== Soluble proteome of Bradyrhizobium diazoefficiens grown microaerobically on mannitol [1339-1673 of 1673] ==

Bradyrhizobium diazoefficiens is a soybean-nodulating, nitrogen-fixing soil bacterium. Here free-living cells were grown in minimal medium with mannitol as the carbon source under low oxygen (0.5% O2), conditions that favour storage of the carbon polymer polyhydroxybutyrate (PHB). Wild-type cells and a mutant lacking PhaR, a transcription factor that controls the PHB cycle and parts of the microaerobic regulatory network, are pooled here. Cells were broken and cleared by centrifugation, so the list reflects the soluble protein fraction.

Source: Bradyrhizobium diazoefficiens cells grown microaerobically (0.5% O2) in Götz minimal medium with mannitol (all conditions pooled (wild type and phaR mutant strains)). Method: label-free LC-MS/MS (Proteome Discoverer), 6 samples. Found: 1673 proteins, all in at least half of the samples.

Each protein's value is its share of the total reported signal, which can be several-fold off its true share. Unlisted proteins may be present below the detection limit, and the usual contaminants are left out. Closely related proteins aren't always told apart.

1339. Thymidylate synthase (thyA); 33 ppm
1340. Bll6764 protein (bll6764); 33 ppm
1341. Blr1284 protein (blr1284); 33 ppm
1342. ABC transporter ATP-binding protein (blr4038); 33 ppm
1343. Bll4366 protein (bll4366); 33 ppm
1344. Glycogen debranching enzyme (glgX); 33 ppm
1345. Acyl-CoA dehydrogenase (blr0982); 33 ppm
1346. Bifunctional protein PutA (putA); 33 ppm
1347. Aspartate carbamoyltransferase catalytic subunit (pyrB); 33 ppm
1348. DNA gyrase subunit B (gyrB); 33 ppm
1349. Blr0697 protein (blr0697); 33 ppm
1350. Bll4252 protein (bll4252); 33 ppm
1351. 3-deoxy-manno-octulosonate cytidylyltransferase (kdsB); 33 ppm
1352. Glutamate/aspartate periplasmic binding protein (gltI); 33 ppm
1353. Fructose-1,6-bisphosphate aldolase (cbbA); 33 ppm, detected in 3 of 6
1354. GTPase Obg (obg); 33 ppm, detected in 4 of 6
1355. Cobalamin synthesis protein (cobW); 33 ppm
1356. Cobalamin biosynthetic protein (cobC); 33 ppm
1357. Bll0799 protein (bll0799); 33 ppm
1358. Bll3593 protein (bll3593); 33 ppm, detected in 5 of 6
1359. Blr7857 protein (blr7857); 32 ppm
1360. Blr1249 protein (blr1249); 32 ppm
1361. Blr7436 protein (blr7436); 32 ppm
1362. Blr5346 protein (blr5346); 32 ppm
1363. Blr6202 protein (blr6202); 32 ppm
1364. Arginine biosynthesis bifunctional protein ArgJ (argJ); 32 ppm
1365. 3-isopropylmalate dehydrogenase (blr2781); 32 ppm
1366. Bll4950 protein (bll4950); 32 ppm
1367. Phosphoglycolate phosphatase (gph); 31 ppm
1368. Blr4379 protein (blr4379); 31 ppm
1369. ATP-dependent zinc metalloprotease FtsH (ftsH); 31 ppm
1370. Bll4058 protein (bll4058); 31 ppm
1371. Blr0908 protein (blr0908); 31 ppm, detected in 4 of 6
1372. Bll4924 protein (bll4924); 31 ppm
1373. Blr5073 protein (blr5073); 31 ppm
1374. Blr4674 protein (blr4674); 31 ppm, detected in 5 of 6
1375. Hydrogenobyrinate a,c-diamide synthase (cobB); 30 ppm
1376. Blr1042 protein (blr1042); 30 ppm
1377. Bll6613 protein (bll6613); 30 ppm
1378. Bll7886 protein (bll7886); 30 ppm
1379. Aminobenzoyl-glutamate utilization protein (blr1352); 30 ppm
1380. Blr6071 protein (blr6071); 30 ppm
1381. Bll8153 protein (bll8153); 30 ppm
1382. Blr3164 protein (blr3164); 30 ppm
1383. 2-dehydro-3-deoxyphosphogalactonate aldolase (dgoA); 30 ppm
1384. Malto-oligosyltrehalose trehalohydrolase (blr6770); 30 ppm
1385. dITP/XTP pyrophosphatase (bll0673); 29 ppm
1386. Bll7800 protein (bll7800); 29 ppm
1387. Bll2385 protein (bll2385); 29 ppm
1388. Bll6031 protein (bll6031); 29 ppm
1389. Blr3173 protein (blr3173); 29 ppm
1390. Bll0843 protein (bll0843); 29 ppm
1391. Blr2981 protein (blr2981); 29 ppm
1392. Trehalose synthase (blr6767); 29 ppm
1393. Bll6097 protein (bll6097); 29 ppm
1394. Bll2567 protein (bll2567); 28 ppm
1395. Blr0541 protein (blr0541); 28 ppm
1396. Bll2654 protein (bll2654); 28 ppm
1397. Bll2329 protein (bll2329); 28 ppm, detected in 5 of 6
1398. Oxidoreductase (bll0717); 28 ppm
1399. Blr6562 protein (blr6562); 28 ppm
1400. Glutathione S-transferase (blr2939); 28 ppm
1401. Bll3107 protein (bll3107); 28 ppm
1402. Ribosomal RNA large subunit methyltransferase J (rlmJ); 27 ppm
1403. Alkyl hydroperoxide reductase AhpD (bll6900); 27 ppm
1404. Blr5431 protein (blr5431); 27 ppm
1405. GTPase Der (der); 27 ppm
1406. Murein endopeptidase (mepA); 27 ppm, detected in 5 of 6
1407. Blr7995 protein (blr7995); 27 ppm
1408. Methionine synthase (metH); 27 ppm, detected in 5 of 6
1409. Urease accessory protein UreG (ureG); 27 ppm
1410. Bll6666 protein (bll6666); 27 ppm
1411. Anhydro-N-acetylmuramic acid kinase (anmK); 27 ppm
1412. Glutamate 5-kinase (proB); 27 ppm, detected in 5 of 6
1413. Two-component response regulator (ntrX); 27 ppm, detected in 5 of 6
1414. Blr7901 protein (blr7901); 26 ppm
1415. Histidine ammonia-lyase (hutH); 26 ppm
1416. Dihydropyrimidinase (dht); 26 ppm
1417. Diaminopimelate epimerase (dapF); 26 ppm
1418. Two-component response regulator (bll4573); 26 ppm
1419. N-carbamyl-D-amino acid amidohydrolase (blr2576); 26 ppm
1420. Ubiquinone/menaquinone biosynthesis methyltransferase (ubiE); 26 ppm
1421. Blr7491 protein (blr7491); 25 ppm
1422. Precorrin-6A synthase [deacetylating] (cobF); 25 ppm
1423. Bll1532 protein (bll1532); 25 ppm
1424. Acetyl-coenzyme A carboxylase carboxyl transferase subunit alpha (accA); 25 ppm
1425. Bll7601 protein (bll7601); 25 ppm
1426. Bll3847 protein (bll3847); 25 ppm
1427. Bll4986 protein (bll4986); 25 ppm, detected in 5 of 6
1428. D-alanine--D-alanine ligase (blr7451); 25 ppm
1429. Bll4979 protein (bll4979); 25 ppm
1430. Bll7801 protein (bll7801); 25 ppm
1431. Microcystinase C (blr5601); 25 ppm
1432. Glycolate oxidase subunit (glcE); 24 ppm
1433. Blr7445 protein (blr7445); 24 ppm
1434. Coenzyme A biosynthesis bifunctional protein CoaBC (dfp); 24 ppm
1435. Bsr4559 protein (bsr4559); 24 ppm
1436. ABC transporter substrate-binding protein (blr6648); 24 ppm
1437. Bll7179 protein (bll7179); 24 ppm
1438. Blr3933 protein (blr3933); 24 ppm, detected in 5 of 6
1439. Bll5900 protein (bll5900); 24 ppm
1440. Bll5477 protein (bll5477); 24 ppm
1441. Blr5435 protein (blr5435); 24 ppm
1442. Hypothetical isochorismatase family protein (bll1286); 23 ppm
1443. Ribulose-phosphate 3-epimerase (blr2588); 23 ppm
1444. Bll3172 protein (bll3172); 23 ppm
1445. Bsl7442 protein (bsl7442); 23 ppm
1446. Cytochrome c homolog (cycM); 23 ppm
1447. Blr7131 protein (blr7131); 23 ppm
1448. Bll7999 protein (bll7999); 23 ppm, detected in 5 of 6
1449. Blr7343 protein (blr7343); 23 ppm
1450. Blr1283 protein (blr1283); 23 ppm
1451. 6,7-dimethyl-8-ribityllumazine synthase 2 (ribH2); 23 ppm
1452. Bll4788 protein (bll4788); 23 ppm
1453. NADH-quinone oxidoreductase subunit C (nuoC); 22 ppm
1454. Blr5975 protein (blr5975); 22 ppm
1455. Blr5614 protein (blr5614); 22 ppm
1456. GTPase HflX (hflx); 22 ppm
1457. Lysyl-tRNA synthetase (blr4387); 22 ppm
1458. Bll2967 protein (bll2967); 22 ppm
1459. Blr4388 protein (blr4388); 22 ppm
1460. Bll6076 protein (bll6076); 22 ppm
1461. Glycerate dehydrogenase (bll2918); 22 ppm
1462. Bll6791 protein (bll6791); 22 ppm
1463. Bll7497 protein (bll7497); 22 ppm
1464. Blr8146 protein (blr8146); 22 ppm
1465. N-carbamyl-D-amino acid amidohydrolase (blr3330); 22 ppm
1466. Blr1125 protein (blr1125); 22 ppm
1467. Blr3139 protein (blr3139); 22 ppm, detected in 5 of 6
1468. Blr2827 protein (blr2827); 22 ppm
1469. Blr0372 protein (blr0372); 22 ppm
1470. Bll4605 protein (bll4605); 22 ppm
1471. Blr6797 protein (blr6797); 22 ppm
1472. Blr0865 protein (blr0865); 21 ppm
1473. DNA replication and repair protein RecF (recF); 21 ppm
1474. L-aspartate dehydrogenase (nadX); 21 ppm
1475. Bll7969 protein (bll7969); 21 ppm
1476. Bll5332 protein (bll5332); 21 ppm, detected in 5 of 6
1477. Blr6218 protein (blr6218); 21 ppm
1478. D-alanine--D-alanine ligase (bll8229); 21 ppm, detected in 3 of 6
1479. BcpB protein (bcpB); 21 ppm
1480. Blr4364 protein (blr4364); 21 ppm
1481. Blr1478 protein (blr1478); 20 ppm
1482. Bll7657 protein (bll7657); 20 ppm
1483. Bll5334 protein (bll5334); 20 ppm
1484. tRNA pseudouridine synthase B (truB); 20 ppm
1485. Blr7732 protein (blr7732); 20 ppm
1486. Adenylyl-sulfate kinase (nodQ); 20 ppm
1487. UPF0229 protein bll6755 (bll6755); 20 ppm
1488. ABC transporter substrate-binding protein (bll6455); 20 ppm
1489. Bll2302 protein (bll2302); 20 ppm
1490. Blr1237 protein (blr1237); 20 ppm
1491. D-alanine--D-alanine ligase A (ddlA); 20 ppm
1492. Integral inner membrane metabolite transport protein (mtbA); 19 ppm
1493. Transcriptional regulatory protein (blr0536); 19 ppm, detected in 5 of 6
1494. Blr7812 protein (blr7812); 19 ppm, detected in 5 of 6
1495. Bll1754 protein (bll1754); 19 ppm, detected in 3 of 6
1496. Bll8232 protein (bll8232); 19 ppm, detected in 3 of 6
1497. Glycolate oxidase subunit (glcD); 19 ppm
1498. Blr7270 protein (blr7270); 19 ppm, detected in 5 of 6
1499. Bll2330 protein (bll2330); 19 ppm, detected in 4 of 6
1500. Bll0979 protein (bll0979); 19 ppm, detected in 4 of 6
1501. Blr7345 protein (blr7345); 19 ppm
1502. Blr4110 protein (blr4110); 19 ppm
1503. Blr5994 protein (blr5994); 19 ppm
1504. Blr6753 protein (blr6753); 19 ppm
1505. Blr8122 protein (blr8122); 19 ppm
1506. Blr7878 protein (blr7878); 19 ppm
1507. Hydrolase (bll3846); 18 ppm
1508. Single-stranded-DNA-specific exonuclease (recJ); 18 ppm
1509. Blr6983 protein (blr6983); 18 ppm
1510. Bll5268 protein (bll5268); 18 ppm
1511. Carbonic anhydrase (bll4863); 18 ppm
1512. RNA polymerase sigma factor RpoD (sigA); 18 ppm
1513. GTP 3',8-cyclase (moaA); 18 ppm
1514. Bll0752 protein (bll0752); 18 ppm
1515. Blr3437 protein (blr3437); 18 ppm
1516. Exonuclease III (blr4761); 18 ppm
1517. Xylulose kinase (xylB); 18 ppm
1518. Blr7890 protein (blr7890); 18 ppm
1519. Blr4358 protein (blr4358); 17 ppm
1520. Bll0566 protein (bll0566); 17 ppm
1521. Flavin dependant oxidoreductase (blr1420); 17 ppm
1522. Peptide chain release factor 1 (prfA); 17 ppm
1523. Bll6275 protein (bll6275); 17 ppm
1524. Riboflavin synthase alpha chain (ribE); 17 ppm
1525. Bll5549 protein (bll5549); 17 ppm
1526. Bll5831 protein (bll5831); 17 ppm
1527. Blr2351 protein (blr2351); 17 ppm
1528. Blr6744 protein (blr6744); 16 ppm
1529. Bll0598 protein (bll0598); 16 ppm
1530. IdnD L-idonate 5-dehydrogenase (idnD); 16 ppm
1531. Blr2131 protein (blr2131); 16 ppm, detected in 5 of 6
1532. ABC transporter substrate-binding protein (bll0196); 16 ppm
1533. Protocatechuate 3,4-dioxygenase beta chain (pcaH); 16 ppm, detected in 3 of 6
1534. Bll0556 protein (bll0556); 16 ppm, detected in 5 of 6
1535. Blr4157 protein (blr4157); 16 ppm
1536. Blr0682 protein (blr0682); 16 ppm
1537. Ubiquinone biosynthesis O-methyltransferase (ubiG); 16 ppm
1538. Histone-like protein (blr4404); 16 ppm
1539. Bifunctional protein HldE (hldE); 15 ppm
1540. Transcriptional regulatory protein (bll0890); 15 ppm
1541. Bll3281 protein (bll3281); 15 ppm
1542. Bll1294 protein (bll1294); 15 ppm
1543. Blr4474 protein (blr4474); 15 ppm
1544. Blr4590 protein (blr4590); 15 ppm
1545. Bll0087 protein (bll0087); 15 ppm
1546. Glutathione S-transferase (bll6702); 14 ppm
1547. Blr4285 protein (blr4285); 14 ppm
1548. Blr1268 protein (blr1268); 14 ppm
1549. Nitrogenase iron protein (nifH); 14 ppm, detected in 3 of 6
1550. Blr7810 protein (blr7810); 14 ppm
1551. Dehydrogenase (blr4378); 14 ppm
1552. Blr6642 protein (blr6642); 14 ppm, detected in 5 of 6
1553. Bll4801 protein (bll4801); 14 ppm
1554. Bll7403 protein (bll7403); 14 ppm, detected in 5 of 6
1555. 2-dehydro-3-deoxygluconokinase (kdgK); 13 ppm
1556. Bll5018 protein (bll5018); 13 ppm
1557. Blr0077 protein (blr0077); 13 ppm, detected in 5 of 6
1558. Blr6079 protein (blr6079); 13 ppm, detected in 4 of 6
1559. Ribosomal protein L11 methyltransferase (prmA); 13 ppm
1560. Bll3239 protein (bll3239); 13 ppm
1561. Kynureninase (kynU); 13 ppm
1562. Blr0643 protein (blr0643); 13 ppm, detected in 5 of 6
1563. Bll6256 protein (bll6256); 13 ppm
1564. Nucleoside triphosphate pyrophosphatase (blr0638); 13 ppm
1565. Peroxisomal trans-2-enoyl-CoA reductase (bll0527); 13 ppm
1566. Bll6800 protein (bll6800); 13 ppm
1567. Bll5984 protein (bll5984); 13 ppm, detected in 5 of 6
1568. Bll1169 protein (bll1169); 12 ppm
1569. Blr5704 protein (blr5704); 12 ppm
1570. Blr6789 protein (blr6789); 12 ppm
1571. Oxidoreductase (blr7608); 12 ppm
1572. Blr6192 protein (blr6192); 12 ppm
1573. Bll7820 protein (bll7820); 12 ppm
1574. Blr0426 protein (blr0426); 12 ppm
1575. Blr6160 protein (blr6160); 12 ppm
1576. Signal recognition particle protein (ffh); 11 ppm
1577. Bll7644 protein (bll7644); 11 ppm, detected in 3 of 6
1578. Blr5541 protein (blr5541); 11 ppm
1579. Peptide chain release factor 2 (prfB); 11 ppm
1580. Blr4172 protein (blr4172); 11 ppm
1581. ABC transporter nitrate-binding protein (nrtA); 11 ppm, detected in 4 of 6
1582. Blr4701 protein (blr4701); 11 ppm, detected in 5 of 6
1583. Bll2634 protein (bll2634); 11 ppm
1584. Oxidoreductase (blr1124); 11 ppm
1585. Blr0478 protein (blr0478); 11 ppm
1586. Blr3843 protein (blr3843); 10 ppm
1587. Probable flagellum biosynthesis repressor protein FlbT 1 (flbT1); 10 ppm
1588. Blr0092 protein (blr0092); 10 ppm
1589. Bsr6998 protein (bsr6998); 10 ppm, detected in 4 of 6
1590. ATP-dependent RNA helicase (rhlE); 10 ppm
1591. Blr3799 protein (blr3799); 10 ppm
1592. Beta-glucosidase (bll6177); 10 ppm
1593. Hydrolase (bll6959); 10 ppm
1594. Blr1307 protein (blr1307); 9.9 ppm
1595. Bll5993 protein (bll5993); 9.7 ppm
1596. Phosphofructokinase (blr4659); 9.7 ppm
1597. Type I restriction-modification system specificity subunit (bll5014); 9.6 ppm, detected in 5 of 6
1598. Blr4151 protein (blr4151); 9.6 ppm
1599. Blr3552 protein (blr3552); 9.6 ppm
1600. Flagellin (bll5844); 9.6 ppm, detected in 5 of 6
1601. Bll1498 protein (bll1498); 9.6 ppm, detected in 5 of 6
1602. Co-chaperonin GroES 2 (groES2); 9.4 ppm
1603. 4-hydroxybenzoate hydroxylase (pobA); 9.4 ppm
1604. Methionyl-tRNA formyltransferase (fmt); 9.4 ppm
1605. Bll5694 protein (bll5694); 9.1 ppm, detected in 5 of 6
1606. Bll4560 protein (bll4560); 9.1 ppm, detected in 4 of 6
1607. Oxidoreductase with iron-sulfur subunit (bll2737); 9 ppm
1608. Bll1292 protein (bll1292); 8.7 ppm
1609. Blr3288 protein (blr3288); 8.7 ppm
1610. Blr0418 protein (blr0418); 8.6 ppm
1611. Pseudouridine synthase (blr7336); 8.6 ppm
1612. Two-component response regulator (bll2758); 8.5 ppm
1613. Blr4339 protein (blr4339); 8.1 ppm
1614. Isocitrate lyase (blr2455); 8.1 ppm
1615. Bll5338 protein (bll5338); 7.9 ppm, detected in 5 of 6
1616. Blr4111 protein (blr4111); 7.9 ppm, detected in 4 of 6
1617. Blr7242 protein (blr7242); 7.7 ppm
1618. L-fuculose phosphate aldolase (bll6170); 7.6 ppm
1619. Bll7803 protein (bll7803); 7.5 ppm, detected in 4 of 6
1620. Transcriptional regulatory protein (bll3158); 7.5 ppm
1621. Bll4335 protein (bll4335); 7.3 ppm
1622. Blr5425 protein (blr5425); 7.2 ppm
1623. Blr5693 protein (blr5693); 7.1 ppm
1624. ABC transporter substrate-binding protein (blr3566); 6.8 ppm
1625. Blr3062 protein (blr3062); 6.8 ppm, detected in 4 of 6
1626. Bll1023 protein (bll1023); 6.7 ppm, detected in 4 of 6
1627. Transcriptional regulatory protein (blr2433); 6.5 ppm, detected in 5 of 6
1628. Lipoyl synthase 1 (lipA1); 6.4 ppm
1629. Blr2820 protein (blr2820); 6.3 ppm, detected in 5 of 6
1630. NAD(P)H dehydrogenase (quinone) (blr7568); 6.3 ppm, detected in 5 of 6
1631. GTP pyrophosphokinase (bll5065); 6.3 ppm, detected in 4 of 6
1632. 7,8-dihydroneopterin aldolase (bll3058); 6.1 ppm
1633. Ribosomal RNA small subunit methyltransferase H (rsmH); 6.1 ppm, detected in 3 of 6
1634. Transcriptional regulatory protein (blr5093); 5.9 ppm, detected in 5 of 6
1635. Blr5887 protein (blr5887); 5.7 ppm, detected in 5 of 6
1636. Bll2305 protein (bll2305); 5.6 ppm, detected in 5 of 6
1637. Bll1000 protein (bll1000); 5.6 ppm, detected in 3 of 6
1638. Bll7962 protein (bll7962); 5.5 ppm
1639. Glutathione peroxidase (bll4149); 5 ppm
1640. Blr5857 protein (blr5857); 4.9 ppm
1641. HlyB/MsbA family ABC transporter (blr1508); 4.7 ppm, detected in 5 of 6
1642. Blr2277 protein (blr2277); 4.7 ppm
1643. Iron alcohol dehydrogenase (blr3888); 4.6 ppm
1644. Bll1320 protein (bll1320); 4.4 ppm
1645. Blr2238 protein (blr2238); 4.3 ppm, detected in 5 of 6
1646. Co-chaperonin GroES 3 (groES3); 3.7 ppm, detected in 3 of 6
1647. Blr3456 protein (blr3456); 3.7 ppm, detected in 3 of 6
1648. Bll2566 protein (bll2566); 3.6 ppm, detected in 3 of 6
1649. Bll2464 protein (bll2464); 3.5 ppm, detected in 4 of 6
1650. ABC transporter ATP-binding protein (bll6453); 3.5 ppm, detected in 3 of 6
1651. Blr7865 protein (blr7865); 3.4 ppm, detected in 5 of 6
1652. Urease subunit alpha (ureC); 3.4 ppm, detected in 5 of 6
1653. Blr4219 protein (blr4219); 3.3 ppm, detected in 5 of 6
1654. Blr4238 protein (blr4238); 3.1 ppm, detected in 3 of 6
1655. Peptidylprolyl isomerase (blr4808); 3 ppm, detected in 4 of 6
1656. Flavocytochrome C flavoprotein subunit (bll2735); 3 ppm
1657. Probable cytosol aminopeptidase (pepA); 2.9 ppm
1658. Blr1107 protein (blr1107); 2.9 ppm, detected in 3 of 6
1659. Probable 5-dehydro-4-deoxyglucarate dehydratase (blr5871); 2.9 ppm, detected in 3 of 6
1660. Bll7531 protein (bll7531); 2.7 ppm, detected in 4 of 6
1661. Bll7264 protein (bll7264); 2.4 ppm, detected in 3 of 6
1662. Aldehyde dehydrogenase (blr0841); 2.4 ppm, detected in 3 of 6
1663. Blr3681 protein (blr3681); 2.3 ppm, detected in 4 of 6
1664. Cell division protein FtsZ (ftsZ); 2.3 ppm, detected in 3 of 6
1665. UPF0337 protein blr1496 (blr1496); 2.2 ppm, detected in 3 of 6
1666. Bll5848 protein (bll5848); 2 ppm, detected in 3 of 6
1667. Bll2902 protein (bll2902); 1.9 ppm, detected in 5 of 6
1668. Fatty acid CoA-ligase (coaL); 1.8 ppm
1669. Riboflavin biosynthesis protein RibD (ribD); 1.8 ppm
1670. Citrate synthase (cis); 1.6 ppm, detected in 4 of 6
1671. Blr1387 protein (blr1387); 0.62 ppm, detected in 3 of 6
1672. Bll0167 protein (bll0167); 0.61 ppm, detected in 3 of 6
1673. Nitrogenase molybdenum-iron protein beta chain (nifK); 0.039 ppm, detected in 3 of 6